# 5570018 (Arginyl-tRNA synthetase), Aedes aegypti [A0A1S4EV92]

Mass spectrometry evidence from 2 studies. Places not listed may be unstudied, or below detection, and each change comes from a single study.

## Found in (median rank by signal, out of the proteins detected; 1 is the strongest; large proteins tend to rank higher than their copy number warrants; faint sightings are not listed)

  Aag-2 cells (Aedes aegypti with Chikungunya virus)  #280 of 1300 (1 study)
  Aag-2 cells  #330 of 1400 (1 study)
  embryo (Aedes aegypti with Wolbachia pipientis)  #350 of 1000 (1 study)
  testis (Aedes aegypti with Wolbachia pipientis)  #550 of 2400 (1 study)